Mus musculus Cebpb, CCAAT/enhancer-binding protein beta

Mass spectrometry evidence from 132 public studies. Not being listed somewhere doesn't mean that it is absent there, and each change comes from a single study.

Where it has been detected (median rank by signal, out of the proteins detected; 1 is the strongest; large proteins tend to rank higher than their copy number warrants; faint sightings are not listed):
* peritoneal macrophages	#860 of 6800 (1 study)
* BMA3.1A7 cells	#1100 of 5500 (1 study)
* bone marrow inflammatory monocytes	#1300 of 6700 (1 study)
* cecal submucosal edema	#810 of 2100 (1 study)
* peritoneal exudate cells	#1400 of 4700 (1 study)
* bone marrow monocytes	#1400 of 4100 (1 study)
* liver-recruited macrophages	#1500 of 4600 (1 study)
* hepatocytes	#1800 of 6600 (3 studies, 1400 to 4700)
* fibroblasts	#1700 of 4800 (1 study)
* J774A.1 cells	#2000 of 5900 (1 study)
* immortalized bone marrow-derived macrophages	#1700 of 4200 (4 studies, 1300 to 2800)
* hepatoma cells	#2600 of 8600 (1 study)
* lung neutrophils	#1800 of 3800 (1 study)
* spinal cord macrophages	#2700 of 8400 (1 study)
* pancreatic cancer organoids	#2200 of 5100 (1 study)
* cultured microglia	#2700 of 7000 (1 study)
* MEF cells	#2400 of 5100 (1 study)
* ML-1 cells	#2800 of 7000 (1 study)
* Pfa1 cells	#2200 of 4100 (1 study)
* bone marrow-derived dendritic cells	#1700 of 2600 (1 study)
* Hoxb8-derived macrophages	#2500 of 5100 (2 studies, 2100 to 2900)
* RAW264.7 cells	#2500 of 5100 (4 studies, 1800 to 2600)
* peritoneal mast cells	#2400 of 4700 (1 study)
* Hoxb8-derived neutrophils	#2200 of 3900 (1 study)
* blood myeloid cells	#2800 of 6000 (1 study)
* synovial fluid cells	#2000 of 3100 (1 study)
* blood progenitor cells	#3300 of 8300 (1 study)
* splenic red pulp macrophages	#3000 of 6400 (1 study)
* IMG microglial cells	#3200 of 7700 (2 studies, 3100 to 3400)
* bone marrow-derived macrophages	#2900 of 6200 (5 studies, 1700 to 3800)
* BV-2 cells	#2900 of 6200 (3 studies, 2100 to 3400)
* leukemia stem cells	#3100 of 6100 (2 studies, 1400 to 4800)
* immortalized macrophages	#2800 of 4900 (1 study)
* lung	#2900 of 5000 (5 studies, 1900 to 4700)
* liver sinusoidal endothelial cells	#3300 of 6500 (1 study)
* MH22a cells	#3300 of 6300 (1 study)
* NIH-3T3 cells	#3400 of 6800 (3 studies, 3200 to 4700)
* lung adenocarcinoma cells	#3100 of 5500 (1 study)
* stomach	#3700 of 7700 (1 study)
* E0771 cells	#3400 of 6000 (1 study)
* kidney medullary cells	#2800 of 4200 (1 study)
* tenocytes	#3500 of 6200 (1 study)
* LM3 cells	#3400 of 5800 (1 study)
* Hoxb8 progenitor cells	#3100 of 4800 (1 study)
* lung fibroblasts	#3800 of 7100 (1 study)
* hematopoietic progenitor cells	#3700 of 6600 (1 study)
* CD8+ T cells	#4000 of 7700 (1 study)
* AML cells	#3500 of 5600 (1 study)
* liver	#3700 of 6100 (22 studies, middle half 3200 to 4000)
* microglia	#4000 of 7000 (5 studies, 3200 to 4600)
* CD4+ T cells	#3800 of 6100 (1 study)
* embryonic fibroblasts	#4100 of 7100 (8 studies, middle half 3600 to 4300)
* ovary	#4300 of 7900 (1 study)
* brown adipose tissue	#3800 of 6000 (4 studies, 1400 to 4100)
* skin fibroblasts	#3700 of 5400 (1 study)
* pelvis	#4000 of 6100 (1 study)
* small cell lung cancer cells	#3900 of 5700 (1 study)
* colon	#4900 of 8700 (2 studies, 4700 to 5100)
* pancreatic cancer cells	#4800 of 7100 (1 study)
* subcutaneous adipose tissue	#5800 of 8700 (1 study)
* visceral adipose tissue	#5900 of 8700 (1 study)

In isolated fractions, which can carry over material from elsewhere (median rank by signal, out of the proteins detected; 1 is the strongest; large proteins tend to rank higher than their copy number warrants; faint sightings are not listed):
* liver, pericentric heterochromatin	#520 of 2100 (1 study)
* C2C12 cells, nucleus	#1600 of 5800 (1 study)

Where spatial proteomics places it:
* nucleus	RAW264.7 cells

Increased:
* bone marrow-derived macrophages differentiated in vitro with M-CSF from C57BL/6J mice; LPS (10 ng/ml, 24 h) vs untreated: 2.6-fold (n=4)
* primary CD4+ T cells from mice transduced with an empty vector; CD3/CD28 activation for 48 h vs non-stimulated, empty vector: 1.9-fold (n=4)
* CD8+ T cells from wild-type mice; CD3/CD28 stimulation for 48 h vs not stimulated, Foxk1 knockout: 4.6-fold (n=4)
* EpCAM+ colonic epithelial cells sorted from distal colon of C57BL/6 mice; wild-type C. rodentium-attached cells (6 dpi) vs uninfected: 5.9-fold (n=3)
* EpCAM+ colonic epithelial cells sorted from distal colon of C57BL/6 mice; CRM12 C. rodentium-attached cells (6 dpi) vs uninfected: 6.2-fold (n=3)
* in vitro activated cytotoxic T lymphocytes from mouse, maintained in IL-2; Usp30 knockout vs wild type, IL-2 maintained: 2.1-fold (n=4)
* in vitro activated cytotoxic T lymphocytes from mouse, maintained in IL-2; Usp30 knockout vs wild type, both restimulated with anti-CD3 for 4.5 h: 2.1-fold (n=4)
* in vitro activated cytotoxic T lymphocytes from mouse, maintained in IL-2; Usp30 knockout vs wild type, both restimulated with anti-CD3 for 4.5 h plus cycloheximide: 10-fold (n=4)
* TRF2ts Trf2-/-;p53-/- mouse embryonic fibroblasts; LB100 vs control shRNA without drug, both after 3 h telomere uncapping at 37 °C: 1.6-fold (n=3)
* mouse Hepa1-6 hepatoma cells; 6-AN/Cys@ZIF-8 (24 h) vs untreated: 2-fold (n=4)
* neutrophils differentiated from mouse Hoxb8 cells for 4 days vs mouse Hoxb8 cell-derived progenitors, before differentiation; day 4 neutrophils vs day 0 progenitors, control cells: 1.7-fold (n=3)
* immortalized adult-derived mouse microglial (IMG) cells; LPS (24 h) vs untreated, in wild type cells: 2.2-fold (n=3)
* immortalized adult-derived mouse microglial (IMG) cells; LPS (24 h) vs untreated, in Kdm5b knockout cells: 2.7-fold (n=3)
* immortalized bone marrow-derived macrophages (iBMDMs) from mouse; LPS (200 ng/ml, 8 h) vs untreated: 2.5-fold (n=4)
* immortalised bone marrow-derived macrophages (iBMDM) from mice, control sgRNA; LPS (6 h) vs untreated: 1.8-fold (n=4)
* immortalised bone marrow-derived macrophages (iBMDM) from mice, control sgRNA; LPS (12 h) vs untreated: 2.7-fold (n=4)
* immortalized bone-marrow-derived macrophages from mice; Pam3CSK4 (100 ng/mL, 6 h) vs untreated: 3.9-fold (n=3)
* immortalized bone-marrow-derived macrophages from mice; extracellular Kdo2-lipid A (1 ng/mL, 24 h) vs untreated: 3.6-fold (n=3)
* immortalized bone-marrow-derived macrophages from mice; transfected Kdo2-lipid A (1 ng/mL, 24 h) vs untreated: 3.9-fold (n=3)
* immortalized bone-marrow-derived macrophages from mice; Pam3CSK4 priming then transfected Kdo2-lipid A vs untreated: 4.4-fold (n=3)
* immortalized bone-marrow-derived macrophages from mice; Pam3CSK4 priming then transfected lipid IVa vs untreated: 3-fold (n=3)
* immortalized mouse macrophages (wild type); LPS (6 h) vs untreated: 2.6-fold (n=3)
* immortalized mouse macrophages (wild type); LPS (24 h) vs untreated: 1.7-fold (n=3)
* immortalized mouse macrophages with CRISPR MARCKS knockout; LPS (6 h) vs untreated, in MARCKS knockout cells: 2.3-fold (n=3)
* immortalized mouse macrophages with CRISPR MARCKS knockout; LPS (24 h) vs untreated, in MARCKS knockout cells: 1.9-fold (n=3)
* J774.2 mouse macrophage cells; Mycobacterium tuberculosis infection (MOI 5, 24 h) vs uninfected: 1.5-fold (n=3)
* cultured mouse keratinocytes co-cultured with dermal fibroblasts; Foxn1 overexpression vs GFP control, both in normoxia: 1.7-fold
* cultured mouse keratinocytes co-cultured with dermal fibroblasts; Foxn1 overexpression vs GFP control, both in hypoxia: 1.9-fold
* liver of male C57BL/6J mice; cold (5 °C) vs thermoneutral (30 °C), 3 weeks: 1.7-fold (n=8)
* quiescent primary lung fibroblasts from mice, grown to confluence in culture; 450 mOsm/l medium vs 350 mOsm/l control, both at 37 °C: 1.7-fold (n=2)
* macrophages differentiated in culture from mouse Hoxb8 progenitors with M-CSF; LPS (100 ng/ml, 24 h) vs untrained: 3.4-fold (n=4)
* macrophages differentiated in culture from mouse Hoxb8 progenitors with M-CSF; poly(I:C) (10 µg/ml, 24 h) vs untrained: 2.5-fold (n=4)
* mouse MBEC4 brain microvascular endothelial cells; low arginine vs normal arginine medium, both with DMSO: 2.8-fold (n=3)
* mouse MBEC4 brain microvascular endothelial cells; low arginine vs normal arginine medium, both with GCN2iB: 2.9-fold (n=3)
* MutuDC dendritic cell line from mouse; CpG vs mock: quantified only in CpG (n=3)
* mouse NIH-3T3 fibroblasts; valinomycin with oleic acid vs valinomycin alone: quantified only in Valinomycin + oleic acid (n=3)
* mouse RAW264.7 macrophage cell line; IFN-γ and LPS (24 h) vs untreated: 3.3-fold (n=3, technical repeats)
* phagosomes isolated from RAW264.7 mouse macrophages; IFN-γ activation vs resting: 2.5-fold (n=3)
* RAW264.7-Dox-Cas9 mouse macrophage cells with Cas9 induced by doxycycline; LPS vs untreated, in ROSA control knockout cells: 1.9-fold (n=3)
* subcutaneous white adipose tissue of male C57BL/6J mice; cold (5 °C) vs thermoneutral (30 °C), 3 weeks: 1.8-fold (n=5)

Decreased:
* membrane fraction of bone marrow cells from INR leukemic mice co-cultured with bone marrow endothelial cells; Compound 27 Elovl1 inhibitor (7 days) vs vehicle: 3.3-fold (n=3)
* primary CD4+ T cells from mice transduced with a Foxk1 vector vs primary CD4+ T cells from mice transduced with an empty vector; FOXK1 overexpression vs empty vector, both activated with CD3/CD28 for 48 h: 1.6-fold (n=4)
* in vitro activated cytotoxic T lymphocytes from mouse, maintained in IL-2; cycloheximide vs none, during 4.5 h anti-CD3 restimulation, wild type: 9-fold (n=4)
* in vitro activated cytotoxic T lymphocytes from mouse, maintained in IL-2; cycloheximide vs none, during 4.5 h anti-CD3 restimulation, Usp30 knockout: 1.8-fold (n=4)
* mouse embryonic fibroblasts with wild-type eIF2α (S/S); 200 nM halofuginone (5 h) vs untreated, in eIF2α S/S cells: 1.5-fold (n=2)
* mouse embryonic fibroblasts with non-phosphorylatable eIF2α (S51A, A/A); 200 nM halofuginone (5 h) vs untreated, in eIF2α A/A cells: 1.7-fold (n=2)
* immortalized bone marrow-derived macrophages (iBMDMs) from mouse; norbergenin (50 µM, 1 h) pretreatment before LPS vs LPS alone: 2.2-fold (n=4)
* immortalized bone-marrow-derived macrophages from mice; extracellular lipid IVa vs extracellular Kdo2-lipid A (1 ng/mL, 24 h): 2.6-fold (n=3)
* livers of adult female mice after 24 h fasting; hepatocyte Tsc1 knockout vs wild type: 1.4-fold (n=4)
* livers of adult female mice after 24 h fasting; hepatocyte Tsc1 knockout with RagA GTP vs wild type: 1.5-fold (n=4)
* distant normal liver tissue of mice with hepatocellular carcinoma; HCC recurrence vs no recurrence: 1.7-fold (n=7)
* paw skin (dermis and epidermis) of C57BL/6J mice; 14-week-old vs 4-week-old females: 1.9-fold (n=4)
* preosteoclasts derived from mouse bone marrow cells cultured with M-CSF; recombinant arginase 1 (arginine depletion) vs none, both with RANKL and M-CSF: quantified only in RANKL + Arg (n=4)
* mouse RAW264.7 macrophage cells; heat stress vs control: 1.5-fold (n=3)
* right ventricle of mice; Pkp2 conditional knockout vs control: 1.8-fold (n=5)

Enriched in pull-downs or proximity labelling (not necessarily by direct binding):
* anti-GR ChIP pull-downs from mouse embryonic fibroblasts; anti-GR pull-down vs IgG pull-down, in wild-type cells: quantified only in wild-type GR (n=3)
* anti-GR chromatin pull-downs from liver of mice on a high-fat diet vs anti-IgG chromatin pull-downs from liver of mice on a high-fat diet; GR ChIP vs IgG ChIP, high-fat diet: quantified only in HF GR (n=3)
* streptavidin pull-downs of biotinylated proteins from S-phase synchronized mouse NIH3T3 cells; MCM2-TurboID pull-down vs control: quantified only in MCM2 (n=2)
* streptavidin pull-downs of biotinylated proteins from S-phase synchronized mouse NIH3T3 cells; POLE3-TurboID pull-down vs control: quantified only in POLE3 (n=2)
* streptavidin pull-downs of biotinylated proteins from S-phase synchronized mouse NIH3T3 cells; POLE4-TurboID pull-down vs control: quantified only in POLE4 (n=2)

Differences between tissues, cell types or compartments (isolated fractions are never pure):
* Mus musculus nuclear extract; kidney vs liver, ZT4: 5.3-fold lower (n=3)
* Mus musculus nuclear extract; kidney vs liver, ZT7: 5.3-fold lower (n=3)
* Mus musculus nuclear extract; lung vs liver, ZT7: 2.1-fold lower (n=3)
* Mus musculus; sorted mast cells vs total peritoneal exudate cells: 2.5-fold lower (n=6)

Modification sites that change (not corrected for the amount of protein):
* S184 phosphorylation (P28033): mouse Ba/F3 pro-B cells expressing JAK2; JAK2 V617F vs wild-type JAK2, both untreated: 1.7-fold higher (n=4)
* T179 phosphorylation (P28033): mouse 3T3-L1 adipocytes differentiated in culture; insulin (100 nM, 10 min) vs no insulin, in control cells: 13-fold higher (n=6)
* T179 phosphorylation (P28033): mouse 3T3-L1 adipocytes differentiated in culture; dexamethasone vs untreated, both unstimulated: 10-fold higher (n=4)
* T188 phosphorylation (P28033): mouse 3T3-L1 adipocytes differentiated in culture; insulin (100 nM, 10 min) vs no insulin, in control cells: 3.8-fold higher (n=6)
* T188 phosphorylation (P28033): mouse 3T3-L1 adipocytes differentiated in culture; insulin (100 nM, 10 min) vs no insulin, in dexamethasone-treated cells: 3.8-fold higher (n=4)
* T188 phosphorylation (P28033): mouse Ba/F3 pro-B cells expressing JAK2; JAK2 V617F vs wild-type JAK2, both untreated: 2.3-fold higher (n=4)
* T188 phosphorylation (P28033): mouse Ba/F3 pro-B cells expressing JAK2; EPO vs untreated, wild-type JAK2: 2.4-fold higher (n=4)
* T188 phosphorylation (P28033): mouse Ba/F3 pro-B cells expressing JAK2; ruxolitinib and EPO vs EPO alone, wild-type JAK2: 1.6-fold lower (n=4)